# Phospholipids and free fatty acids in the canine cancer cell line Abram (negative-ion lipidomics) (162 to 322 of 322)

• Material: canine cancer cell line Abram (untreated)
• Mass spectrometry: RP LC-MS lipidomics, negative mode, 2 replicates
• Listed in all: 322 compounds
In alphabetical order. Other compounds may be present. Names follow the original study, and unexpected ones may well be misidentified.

PE 16:1_22:5: found in 1 of 2; PE 16:1_22:6; PE 17:0_18:0; PE 17:0_20:3; PE 17:0_20:4; PE 17:1_18:1; PE 18:0_18:1; PE 18:0_18:2; PE 18:0_20:1; PE 18:0_20:2; PE 18:0_20:4; PE 18:0_20:5; PE 18:0_22:4; PE 18:0_22:5; PE 18:0_22:6; PE 18:0_24:4; PE 18:0_24:5 (tentative); PE 18:0_24:6 (tentative): found in 1 of 2; PE 18:1/18:1; PE 18:1_18:2; PE 18:1_19:0; PE 18:1_20:1; PE 18:1_20:2; PE 18:1_20:4; PE 18:1_20:5; PE 18:1_22:0; PE 18:1_22:1; PE 18:1_22:6.
PE 18:1_24:0; PE 18:1_24:1; PE 18:2_24:0; PE 18:2_24:1; PE 19:0_20:2: found in 1 of 2; PE 20:0_20:4; PE 20:2_22:2; PE 20:3_24:0; PE 20:4_22:0; PE 20:4_24:0; PE 20:4_24:1; PE O-16:0/16:0: found in 1 of 2; PE O-16:0/18:1; PE O-16:0/20:2; PE O-16:1/16:1; PE O-16:1/18:1; PE O-18:0/16:0: found in 1 of 2; PE O-18:0/20:2; PE O-18:0/22:2; PE O-18:1/16:0; PE O-18:1/18:1; PE O-18:1/20:0; PE O-18:1/20:1; PE O-18:1/20:2; PE O-18:1/22:0; PE O-18:1/22:1; PE O-18:1/22:2; PE O-18:1/22:4.
PE O-20:1/16:0; PE O-20:1/22:4; PE O-22:1/20:4; PE P-16:0/18:3; PE P-16:0/20:4; PE P-16:0/20:5; PE P-16:0/22:4; PE P-16:1/20:4; PE P-18:0/19:1; PE P-18:0/20:4; PE P-18:0/20:5; PE P-18:0/22:5; PE P-18:1/16:1; PE P-18:1/18:1; PE P-18:1/18:2; PE P-18:1/20:2; PE P-18:1/20:4; PE P-18:1/20:5; PE P-18:1/22:2; PE P-18:1/22:4; PE P-18:1/22:5; PE P-18:1/22:6; PE P-20:0/20:4; PE P-20:0/22:6; PE P-20:1/22:1; PE P-20:1/22:2; PE P-20:1/22:5; PE P-22:1/20:4.
PG 14:0_18:1; PG 16:0/16:0; PG 16:0_18:1; PG 16:0_20:4; PG 16:0_22:6; PG 16:1_22:6; PG 18:1/18:1; PG 18:1_18:2; PG 18:1_22:5; PG 18:2_22:6; PG 20:3_22:6; PG 20:4_22:6; PG 22:6_22:6; PI 14:1_18:0; PI 16:0_18:1; PI 16:0_20:3; PI 16:0_20:4; PI 16:0_22:6; PI 16:0_24:4; PI 16:1_16:1; PI 16:1_18:1; PI 16:1_20:4; PI 17:0_20:4; PI 18:0_18:1; PI 18:0_18:2; PI 18:0_20:4; PI 18:0_22:3; PI 18:0_22:4.
PI 18:0_22:6; PI 18:1_18:1; PI 18:1_20:2; PI 18:1_20:3; PI 18:1_20:4; PI 18:1_20:5; PI 18:1_22:5; PI 18:1_22:6; PI 20:4_20:4: found in 1 of 2; PI O-18:1_20:4; PS 14:0_16:0: found in 1 of 2; PS 16:0_16:0; PS 16:0_16:1; PS 16:0_18:0; PS 16:0_20:3; PS 16:0_20:4; PS 16:1_18:1; PS 16:1_19:1; PS 18:0_18:1; PS 18:0_20:1; PS 18:0_20:2; PS 18:0_20:3; PS 18:0_22:4; PS 18:0_24:6; PS 18:1_18:1; PS 18:1_18:2; PS 18:1_18:4; PS 18:1_19:1.
PS 18:1_20:4; PS 18:1_22:0; PS 18:1_22:1; PS 18:1_24:0; PS 18:1_24:1; PS 18:2_20:3; PS 19:1_20:4 (tentative); PS 20:1_20:2; PS 20:3_20:3; PS 20:3_20:4; PS 20:3_22:5; PS 20:3_22:6; PS 20:4_24:1; PS O-16:1_20:4: found in 1 of 2; PS O-18:1_16:1: found in 1 of 2; PS O-18:1_18:1; PS O-18:1_20:4; PS P-18:1_16:1; PS P-18:1_18:1; PS P-18:1_20:4; Stearic acid.